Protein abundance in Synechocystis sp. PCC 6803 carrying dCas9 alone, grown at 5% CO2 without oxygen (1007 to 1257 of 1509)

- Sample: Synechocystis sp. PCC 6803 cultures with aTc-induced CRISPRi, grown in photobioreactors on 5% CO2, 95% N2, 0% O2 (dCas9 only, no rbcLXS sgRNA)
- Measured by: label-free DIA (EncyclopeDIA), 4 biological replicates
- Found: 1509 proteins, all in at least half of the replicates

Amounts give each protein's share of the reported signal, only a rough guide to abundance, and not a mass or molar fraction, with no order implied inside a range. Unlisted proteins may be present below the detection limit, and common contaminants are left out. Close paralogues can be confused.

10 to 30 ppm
gene,protein
accA,Acetyl-coenzyme A carboxylase carboxyl transferase subunit alpha
adk2,Adenylate kinase 2
ank,Erythroid ankyrin
arsC,Glutaredoxin arsenate reductase
arsI2/arsI1,Arsenate reductase ArsI2
bgl,beta-N-acetylhexosaminidase
bioD,ATP-dependent dethiobiotin synthetase BioD
cbiF,Precorrin methylase
cbiL,S-adenosyl-methionine: precorrin-2 methyltransferase
ccmK3,Carboxysome shell protein CcmK3
ccmO,Carboxysome assembly protein CcmO
chlG,Chlorophyll a synthase
clpB1,Chaperone protein ClpB 1
clpX,ATP-dependent Clp protease ATP-binding subunit ClpX
cpcE,Phycocyanobilin lyase subunit alpha
crhR,RNA helicase CrhR
cscK,Fructokinase
csd,Probable cysteine desulfurase
cysQ,inositol-phosphate phosphatase
dacB,Penicillin-binding protein 4
dnaB,Replicative DNA helicase DnaB
dnaE-N,DNA polymerase III subunit alpha
dnaJ1,Chaperone protein DnaJ 1
dnaJ2,Chaperone protein DnaJ 2
erg6,Delta(24)-sterol C-methyltransferase
fni,Isopentenyl-diphosphate delta-isomerase
fur,Ferric uptake regulation protein
gdmH,Guanidine hydrolase
ggt,Glutathione hydrolase proenzyme
glcE,Glycolate oxidase subunit GlcE
glpD,Glycerol-3-phosphate dehydrogenase
gpsA,Glycerol-3-phosphate dehydrogenase [NAD(P)+]
hhoB,Putative serine protease HhoB
hisG,ATP phosphoribosyltransferase
hisI,Histidine biosynthesis bifunctional protein HisIE
htrA,Putative serine protease HtrA
kaiC1,Circadian clock oscillator protein KaiC 1
kdpB,Potassium-transporting ATPase ATP-binding subunit
lepA,Elongation factor 4
lim17,beta-fructofuranosidase
lmbP,LmbP protein
lpxD,UDP-3-O-acylglucosamine N-acyltransferase
manA,Mannose-6-phosphate isomerase
mdh,Malate dehydrogenase
morR,MorR protein
moxR,MoxR protein
msrA2,Peptide methionine sulfoxide reductase MsrA 2
mtnA,Methylthioribose-1-phosphate isomerase
murQ,N-acetylmuramic acid 6-phosphate etherase
mutS,DNA mismatch repair protein MutS
ndbB,Demethylphylloquinone reductase NdbB
ndhD1,NAD(P)H-quinone oxidoreductase chain 4-1
ndhF,NAD(P)H-quinone oxidoreductase chain 5
nifJ,Putative pyruvate-flavodoxin oxidoreductase
nlpD,Lipoprotein NlpD
nrdA,Ribonucleoside-diphosphate reductase subunit alpha
nrtB,Nitrate import permease protein NrtB
ntcA,Global nitrogen regulator
panC/cmk,Bifunctional pantoate ligase/cytidylate kinase
pgl,6-phosphogluconolactonase
phaE,Poly(3-hydroxyalkanoate) polymerase subunit PhaE
phaP,Phasin PhaP
pilC,Pilin biogenesis protein
pmbA,PmbA protein
pntB,NAD(P) transhydrogenase subunit beta
prmA,Ribosomal protein L11 methyltransferase
purK,N5-carboxyaminoimidazole ribonucleotide synthase
purT,Formate-dependent phosphoribosylglycinamide formyltransferase
pyrE,Orotate phosphoribosyltransferase
pyrH,Uridylate kinase
pyrR,Bifunctional protein PyrR
queA,S-adenosylmethionine:tRNA ribosyltransferase-isomerase
rbcR,Probable RuBisCO transcriptional regulator
rfbA,Glucose-1-phosphate thymidylyltransferase
rfbG,"CDP-glucose-4,6-dehydratase"
rfbM,mannose-1-phosphate guanylyltransferase
ribC,Riboflavin synthase
rimO,Ribosomal protein uS12 methylthiotransferase RimO
rnhA,Ribonuclease HI
sbpA,Sulfate-binding protein
sigC,Probable RNA polymerase sigma-C factor
sll0088,Sll0088 protein
sll0096,Sll0096 protein
sll0100,Probable hydrolase sll0100
sll0141,Sll0141 protein
sll0148,Sll0148 protein
sll0175,Putative ORF1
sll0443,Sll0443 protein
sll0456,Sll0456 protein
sll0558,Ycf53-like protein
sll0602,Sll0602 protein
sll0614,Sll0614 protein
sll0630,Sll0630 protein
sll0638,Sll0638 protein
sll0740,Sll0740 protein
sll0742,Sll0742 protein
sll0749,Sll0749 protein
sll0752,Sll0752 protein
sll0759,ABC transporter
sll0761,Sll0761 protein
sll0783,Sll0783 protein
sll0909,Sll0909 protein
sll0921,NarL subfamily
sll0944,Uncharacterized protein sll0944
sll1004,Sll1004 protein
sll1118,UPF0145 protein sll118
sll1142,Sll1142 protein
sll1178,Uncharacterized protein sll1178
sll1220,Potential NAD-reducing hydrogenase subunit
sll1252,Sll1252 protein
sll1308,Sll1308 protein
sll1367,Sll1367 protein
sll1378,Sll1378 protein
sll1384,Sll1384 protein
sll1400,Sll1400 protein
sll1541,"Apocarotenoid-15,15'-oxygenase"
sll1652,Sll1652 protein
sll1682,Alanine dehydrogenase
sll1693,Sll1693 protein
sll1735,Uncharacterized protein sll1735
sll1892,Sll1892 protein
sll1905,Circadian input-output histidine kinase CikA
sll1949,Sll1949 protein
sll1951,S-layer protein
sll1956,Sll1956 protein
sll2009,Processing protease
sll6055,Sll6055 protein
sll6093,ParA family chromosome partitioning protein
sll7089,CRISPR-associated RAMP Cmr3
slr0006,L-threonylcarbamoyladenylate synthase
slr0149,Slr0149 protein
slr0192,Slr0192 protein
slr0291,Slr0291 protein
slr0300,Slr0300 protein
slr0315,Slr0315 protein
slr0503,Ycf66-like protein
slr0583,Slr0583 protein
slr0615,ABC transporter
slr0637,Slr0637 protein
slr0658,Slr0658 protein
slr0719,Slr0719 protein
slr0740,Slr0740 protein
slr0806,Slr0806 protein
slr0869,Slr0869 protein
slr0885,Slr0885 protein
slr0929,Slr0929 protein
slr0948,Slr0948 protein
slr0959,Slr0959 protein
slr1043,Slr1043 protein
slr1076,Slr1076 protein
slr1102,Slr1102 protein
slr1207,Slr1207 protein
slr1275,Slr1275 protein
slr1302,Slr1302 protein
slr1339,Slr1339 protein
slr1363,Slr1363 protein
slr1376,Slr1376 protein
slr1411,Putative nickel insertion protein
slr1431,Slr1431 protein
slr1468,Tymocyte protein cThy28kD
slr1472,Slr1472 protein
slr1537,Slr1537 protein
slr1565,Uncharacterized protein slr1565
slr1577,Slr1577 protein
slr1579,Slr1579 protein
slr1617,Slr1617 protein
slr1670,Slr1670 protein
slr1768,Slr1768 protein
slr1773,Slr1773 protein
slr1821,Putative zinc metalloprotease slr1821
slr1856,Anti-sigma factor antagonist
slr1861,Slr1861 protein
slr1895,Slr1895 protein
slr1968,Slr1968 protein
slr1971,Slr1971 protein
slr2000,Slr2000 protein
slr2015,Slr2015 protein
slr2123,D-isomer specific 2-hydroxyacid dehydrogenase family
slr2141,Methylenetetrahydrofolate reductase
slr5022,Slr5022 protein
slr6044,Slr6044 protein
slr6056,Slr6056 protein
slr6096,Slr6096 protein
slr8023,Carboxylic ester hydrolase
sphX,Protein SphX
ssl0294,UPF0426 protein ssl0294
ssl0483,Ssl0483 protein
ssl1707,Ssl1707 protein
ssl1792,Ssl1792 protein
ssl1911,Ssl1911 protein
ssl2009,Thylakoid membrane protein ssl2009
ssl3451,Ssl3451 protein
ssl3829,Ssl3829 protein
ssl5065,Uncharacterized protein
ssl6023,Ssl6023 protein
ssl7004,Ssl7004 protein
ssl8008,Ssl8008 protein
ssr0692,Ssr0692 protein
ssr0693,Ssr0693 protein
ssr1114,Ssr1114 protein
ssr1258,UPF0150 protein ssr1258
ssr1765,UPF0150 protein ssr1765
ssr1951,Ssr1951 protein
ssr2201,Ssr2201 protein
ssr6048,Ssr6048 protein
thiE,Thiamine-phosphate synthase
thrB,Homoserine kinase
ureE,Urease accessory protein UreE
uvrD,ATP-dependent DNA helicase
ycf37,Ycf37 gene product
ycf40,Ycf40 protein
ycf45,Ycf45 protein

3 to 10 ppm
gene,name
accD,Acetyl-coenzyme A carboxylase carboxyl transferase subunit beta
cbiX,Sirohydrochlorin cobaltochelatase
cobA,Uroporphyrinogen-III C-methyltransferase
gatD,Lipid II isoglutaminyl synthase (glutamine-hydrolyzing) subunit GatD
glk,Glucokinase
gmk,Guanylate kinase
ndh,NADH dehydrogenase
rbpA,Putative RNA-binding protein RbpA
sll0008,Sll0008 protein
sll0023,Sll0023 protein
sll0034,Sll0034 protein
sll0036,Uncharacterized protein sll0036
sll0043,histidine kinase
sll0072,Sll0072 protein
sll0209,Long-chain acyl-[acyl-carrier-protein] reductase
sll0361,Sll0361 protein
sll0418,"2-methyl-6-phytyl-1,4-hydroquinone methyltransferase"
sll0640,Uncharacterized transporter sll0640
sll0911,Sll0911 protein
sll1020,Sll1020 protein
sll1284,Serine esterase
sll5079,Sll5079 protein
slr0303,Slr0303 protein
slr0591,Ribonucleoside-diphosphate reductase subunit beta
slr0678,Putative biopolymer transport protein ExbD
slr0765,Slr0765 protein
slr0863,Metalloprotease slr0863
slr0920,Slr0920 protein
slr0971,Slr0971 protein
slr1032,Slr1032 protein
slr1066,Slr1066 protein
slr1258,Slr1258 protein
slr1362,Slr1362 protein
slr1811,Slr1811 protein
slr1962,Slr1962 protein
slr5023,Slr5023 protein
ssl8003,Uncharacterized protein
ssr3000,Ssr3000 protein
ureG,Urease accessory protein UreG